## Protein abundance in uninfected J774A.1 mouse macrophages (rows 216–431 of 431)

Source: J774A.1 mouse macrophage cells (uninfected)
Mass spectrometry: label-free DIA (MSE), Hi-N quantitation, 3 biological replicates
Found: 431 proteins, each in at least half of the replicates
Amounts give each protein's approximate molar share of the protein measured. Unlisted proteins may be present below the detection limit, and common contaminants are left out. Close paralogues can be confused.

gene name	protein	amount (ppm)	detected in
Psmc4	26S proteasome regulatory subunit 6B	1300	3/3
Aco2	Aconitate hydratase, mitochondrial	1300	3/3
Rhog/Rhoq/Rhoj	Rho-related GTP-binding protein RhoG	1300	3/3
Hspa1b/Hspa1a	Heat shock 70 kDa protein 1B	1300	3/3
Dnajb11	DnaJ homolog subfamily B member 11	1300	3/3
Pfn1	Profilin-1	1300	3/3
Tfrc	Transferrin receptor protein 1	1300	3/3
Calm1/Calm2/Calm3	Calmodulin-1	1300	3/3
Capg	Macrophage-capping protein	1300	3/3
Prpf19	Pre-mRNA-processing factor 19	1300	3/3
Aldh2	Aldehyde dehydrogenase, mitochondrial	1200	3/3
Adh5	Alcohol dehydrogenase class-3	1200	3/3
Eif3d	Eukaryotic translation initiation factor 3 subunit D	1200	3/3
Pla2g4a	Cytosolic phospholipase A2	1200	3/3
Rps19	Small ribosomal subunit protein eS19	1200	3/3
Myh10	Myosin-10	1200	3/3
Eif3c	Eukaryotic translation initiation factor 3 subunit C	1200	3/3
Ctsz	Cathepsin Z	1200	3/3
Timm50	Mitochondrial import inner membrane translocase subunit TIM50	1200	3/3
Tnks2	Poly [ADP-ribose] polymerase tankyrase-2	1200	3/3
Psmc5	26S proteasome regulatory subunit 8	1200	3/3
Lars1	Leucine--tRNA ligase, cytoplasmic	1200	3/3
Rps20	Small ribosomal subunit protein uS10	1100	2/3
Psmc3	26S proteasome regulatory subunit 6A	1100	3/3
Ppp2ca	Serine/threonine-protein phosphatase 2A catalytic subunit alpha isoform	1100	3/3
Sec22b	Vesicle-trafficking protein SEC22b	1100	3/3
Rps9	Small ribosomal subunit protein uS4	1100	3/3
Kat6b	Histone acetyltransferase KAT6B	1100	3/3
Samhd1	Deoxynucleoside triphosphate triphosphohydrolase SAMHD1	1100	3/3
Rnps1	RNA-binding protein with serine-rich domain 1	1100	3/3
Cttnbp2nl	CTTNBP2 N-terminal-like protein	1100	3/3
Acta2/Actg2/Actc1/…	Actin, aortic smooth muscle	1100	3/3
Znf516	Zinc finger protein 516	1100	3/3
Atp5pf	ATP synthase peripheral stalk subunit F6, mitochondrial	1100	3/3
Cap1	Adenylyl cyclase-associated protein 1	1100	3/3
Anxa7	Annexin A7	1100	3/3
Psmc1	26S proteasome regulatory subunit 4	1100	3/3
Akap9	A-kinase anchor protein 9	1100	3/3
Snd1	Staphylococcal nuclease domain-containing protein 1	1100	3/3
Dnaja1	DnaJ homolog subfamily A member 1	1100	3/3
Chst14	Carbohydrate sulfotransferase 14	1100	3/3
Rars1	Arginine--tRNA ligase, cytoplasmic	1000	3/3
Ccdc88c	Protein Daple	1000	3/3
Septin2	Septin-2	1000	3/3
Naca	Nascent polypeptide-associated complex subunit alpha, muscle-specific form	1000	3/3
Dhx15	ATP-dependent RNA helicase DHX15	1000	3/3
Srsf6	Serine/arginine-rich splicing factor 6	1000	3/3
Eif3a	Eukaryotic translation initiation factor 3 subunit A	1000	3/3
Anxa4	Annexin A4	1000	3/3
Bak1	Bcl-2 homologous antagonist/killer	1000	3/3
Mcm3	DNA replication licensing factor MCM3	1000	3/3
Clic4	Chloride intracellular channel protein 4	1000	3/3
Ipo5	Importin-5	1000	3/3
Bub3	Mitotic checkpoint protein BUB3	980	3/3
Slc38a2	Sodium-coupled neutral amino acid symporter 2	970	3/3
Lman1	Protein ERGIC-53	960	3/3
Psmd1	26S proteasome non-ATPase regulatory subunit 1	950	3/3
Sdha	Succinate dehydrogenase [ubiquinone] flavoprotein subunit, mitochondrial	950	3/3
Dync1h1	Cytoplasmic dynein 1 heavy chain 1	950	3/3
Ehd1	EH domain-containing protein 1	940	3/3
Tufm	Elongation factor Tu, mitochondrial	940	3/3
Rpl22l1	Ribosomal protein eL22-like 1	930	3/3
Upf1	Regulator of nonsense transcripts 1	930	3/3
Hnrnpm	Heterogeneous nuclear ribonucleoprotein M	930	3/3
Ifitm3/Ifitm2	Interferon-induced transmembrane protein 3	920	2/3
Psmd2	26S proteasome non-ATPase regulatory subunit 2	920	3/3
Mcm7	DNA replication licensing factor MCM7	920	3/3
Blvra	Biliverdin reductase A	900	3/3
Nop56	Nucleolar protein 56	900	3/3
Fam135b	Protein FAM135B	880	3/3
Cul5	Cullin-5	880	3/3
Sars1	Serine--tRNA ligase, cytoplasmic	870	3/3
Ddx17	Probable ATP-dependent RNA helicase DDX17	850	3/3
Hyou1	Hypoxia up-regulated protein 1	850	3/3
Ywhae	14-3-3 protein epsilon	840	3/3
Clptm1	Putative lipid scramblase CLPTM1	830	3/3
Rps15	Small ribosomal subunit protein uS19	820	3/3
Banf1	Barrier-to-autointegration factor	820	3/3
Sfxn1	Sideroflexin-1	820	3/3
Eif3i	Eukaryotic translation initiation factor 3 subunit I	810	3/3
Gart	Trifunctional purine biosynthetic protein adenosine-3	790	3/3
Copa	Coatomer subunit alpha	790	3/3
Eif4a2	Eukaryotic initiation factor 4A-II	790	3/3
Hspa2	Heat shock-related 70 kDa protein 2	780	3/3
Gcc2	GRIP and coiled-coil domain-containing protein 2	770	3/3
Mthfd1l	Monofunctional C1-tetrahydrofolate synthase, mitochondrial	750	3/3
Tpt1	Translationally-controlled tumor protein	740	3/3
Coro1c	Coronin-1C	730	3/3
Vapa	Vesicle-associated membrane protein-associated protein A	730	3/3
Aasdh	Beta-alanine-activating enzyme	720	3/3
Acaa1a/Acaa1b	3-ketoacyl-CoA thiolase A, peroxisomal	720	3/3
Ddx1	ATP-dependent RNA helicase DDX1	710	3/3
Hnrnpf	Heterogeneous nuclear ribonucleoprotein F	700	3/3
Ahsa1	Activator of 90 kDa heat shock protein ATPase homolog 1	700	3/3
Glg1	Golgi apparatus protein 1	700	3/3
Por	NADPH--cytochrome P450 reductase	690	3/3
Myh3	Myosin-3	690	3/3
Anxa6	Annexin A6	690	3/3
Atp6v1b2/Atp6v1b1	V-type proton ATPase subunit B, brain isoform	680	3/3
Eif2s3y	Eukaryotic translation initiation factor 2 subunit 3, Y-linked	680	3/3
Cep128	Centrosomal protein of 128 kDa	670	3/3
Gpr84	G-protein coupled receptor 84	670	3/3
Kifc3	Kinesin-like protein KIFC3	660	2/3
Ruvbl1	RuvB-like 1	660	3/3
Tars1	Threonine--tRNA ligase 1, cytoplasmic	660	3/3
Metap2	Methionine aminopeptidase 2	650	3/3
Atp8b2	Phospholipid-transporting ATPase ID	640	3/3
H2-Eb1	H-2 class II histocompatibility antigen, I-A beta chain	640	3/3
Phip	PH-interacting protein	640	3/3
Setd2	Histone-lysine N-methyltransferase SETD2	620	3/3
Aldoc	Fructose-bisphosphate aldolase C	620	3/3
Oat	Ornithine aminotransferase, mitochondrial	620	3/3
Rps7	Small ribosomal subunit protein eS7	620	3/3
Eif2s2	Eukaryotic translation initiation factor 2 subunit 2	610	3/3
Atp6v1a	V-type proton ATPase catalytic subunit A	610	3/3
Mdh2	Malate dehydrogenase, mitochondrial	610	3/3
Itgb2	Integrin beta-2	600	3/3
Herc2	E3 ubiquitin-protein ligase HERC2	590	3/3
Atp5f1c	ATP synthase F(1) complex subunit gamma, mitochondrial	590	3/3
Ncoa7	Nuclear receptor coactivator 7	580	3/3
Myh13	Myosin_ heavy polypeptide 13_ skeletal muscle	580	3/3
Clcc1	Chloride channel CLIC-like protein 1	570	3/3
Tnpo1	Transportin-1	560	3/3
Otub1	Ubiquitin thioesterase OTUB1	560	2/3
Rap1b	Ras-related protein Rap-1b	560	3/3
Tet1	Methylcytosine dioxygenase TET1	560	3/3
Kif3c	Kinesin-like protein KIF3C	550	3/3
Eif4a3	Eukaryotic initiation factor 4A-III	550	3/3
Idh3b	Isocitrate dehydrogenase	550	3/3
Ppp2cb	Serine/threonine-protein phosphatase 2A catalytic subunit beta isoform	540	3/3
Mrto4	mRNA turnover protein 4 homolog	540	3/3
Adss2	Adenylosuccinate synthetase isozyme 2	540	3/3
Akr1b8/Akr1b7	Aldose reductase-related protein 2	530	3/3
Sorbs1	Sorbin and SH3 domain-containing protein 1	520	3/3
Nsd1	Histone-lysine N-methyltransferase, H3 lysine-36 specific	510	3/3
Ccdc171	Coiled-coil domain-containing protein 171	500	3/3
Nsun2	RNA cytosine C(5)-methyltransferase NSUN2	500	3/3
Ptpn6	Tyrosine-protein phosphatase non-receptor type 6	490	3/3
Hspa1l	Heat shock 70 kDa protein 1-like	480	3/3
Slc25a4	ADP/ATP translocase 1	480	3/3
Trio	Triple functional domain protein	480	3/3
Nle1	Notchless protein homolog 1	480	3/3
Nap1l4	Nucleosome assembly protein 1-like 4	480	3/3
Pklr	Pyruvate kinase PKLR	470	3/3
Rcc2	Protein RCC2	460	3/3
Wdfy4	WD repeat- and FYVE domain-containing protein 4	460	3/3
Erlin1	Erlin-1	460	3/3
Actr1b	Beta-centractin	460	3/3
Agps	Alkyldihydroxyacetonephosphate synthase, peroxisomal	440	3/3
Cntrl	Centriolin	430	3/3
Hnrnpc	Heterogeneous nuclear ribonucleoproteins C1/C2	430	3/3
Brwd1	Bromodomain and WD repeat-containing protein 1	430	3/3
Psmc6	26S proteasome regulatory subunit 10B	430	3/3
Atg9a	Autophagy-related protein 9A	420	3/3
Amotl2	Angiomotin-like protein 2	420	3/3
Nefm	Neurofilament medium polypeptide	410	3/3
Ceacam18	Cell adhesion molecule CEACAM18	390	3/3
Hk2	Hexokinase-2	390	3/3
Mtus2	Microtubule-associated tumor suppressor candidate 2 homolog	390	3/3
Mpdz	Multiple PDZ domain protein	370	3/3
Gnai3	Guanine nucleotide-binding protein G(i) subunit alpha-3	370	3/3
Myh7/Myh6	Myosin-7	360	3/3
Scn2a	Sodium channel protein type 2 subunit alpha	360	3/3
Myh8/Myh2	Myosin-8	360	3/3
Dnaaf9	Dynein axonemal assembly factor 9	360	3/3
Eef1a2	Elongation factor 1-alpha 2	360	3/3
Aldh16a1	Aldehyde dehydrogenase family 16 member A1	350	3/3
Tefm	Transcription elongation factor, mitochondrial	330	3/3
Gm6657	Predicted gene 6657	310	3/3
Basp1	Brain acid soluble protein 1	310	3/3
Csde1	Cold shock domain-containing protein E1	310	3/3
Hnrnpk	Heterogeneous nuclear ribonucleoprotein K	300	3/3
Skp1	S-phase kinase-associated protein 1	300	3/3
Rpl36	Large ribosomal subunit protein eL36	300	3/3
Zscan26	Zinc finger and SCAN domain-containing protein 26	300	2/3
Samm50	Sorting and assembly machinery component 50 homolog	300	3/3
Eif3b	Eukaryotic translation initiation factor 3 subunit B	290	3/3
Arpc3	Actin-related protein 2/3 complex subunit 3	290	3/3
Ldhc	L-lactate dehydrogenase C chain	270	3/3
Tubb3	Tubulin beta-3 chain	270	3/3
Trap1	Heat shock protein 75 kDa, mitochondrial	270	3/3
Rap1gap	Rap1 GTPase-activating protein 1	250	3/3
Rps5	Small ribosomal subunit protein uS7	240	3/3
Safb2	Scaffold attachment factor B2	240	3/3
Anks1b	Ankyrin repeat and sterile alpha motif domain-containing protein 1B	240	3/3
Grm8	Metabotropic glutamate receptor 8	230	3/3
Nfkb1	Nuclear factor NF-kappa-B p105 subunit	230	3/3
Znf106	Zinc finger protein 106	230	3/3
Myh1/Myh4	Myosin-1	230	3/3
Vars1	Valine--tRNA ligase	230	3/3
Aimp1	Aminoacyl tRNA synthase complex-interacting multifunctional protein 1	230	3/3
Hip1r	Huntingtin-interacting protein 1-related protein	230	3/3
Ezr	Ezrin	220	3/3
Nol8	Nucleolar protein 8	220	3/3
Ogfod2	2-oxoglutarate and iron-dependent oxygenase domain-containing protein 2	210	3/3
Hnrnpr	Heterogeneous nuclear ribonucleoprotein R	210	3/3
Gfpt1	Glutamine--fructose-6-phosphate aminotransferase [isomerizing] 1	210	3/3
Serbp1	SERPINE1 mRNA-binding protein 1	190	3/3
Ptcd3	Small ribosomal subunit protein mS39	190	3/3
Nefl	Neurofilament light polypeptide	190	3/3
Mapk3	Mitogen-activated protein kinase 3	170	3/3
Cep112	Centrosomal protein of 112 kDa	170	3/3
Pold3	DNA polymerase delta subunit 3	170	3/3
Wdr46	WD repeat-containing protein 46	170	3/3
Pard3	Partitioning defective 3 homolog	150	3/3
H2-D1	H-2 class I histocompatibility antigen, D-D alpha chain	140	3/3
Ncor1	Nuclear receptor corepressor 1	140	3/3
Phldb2	Pleckstrin homology-like domain family B member 2	140	3/3
Actr3b	Actin-related protein 3B	130	3/3
Cyp4v2	Cytochrome P450 4V2	120	3/3
Rdx	Radixin	110	3/3
Zfp407	MCG1556_ isoform CRA_b	110	3/3
Mia2	Melanoma inhibitory activity protein 2	83	3/3
Abcf1	ATP-binding cassette sub-family F member 1	61	3/3
Rgs12	Regulator of G-protein signaling 12	52	3/3
Tcf4	Transcription factor 4	48	3/3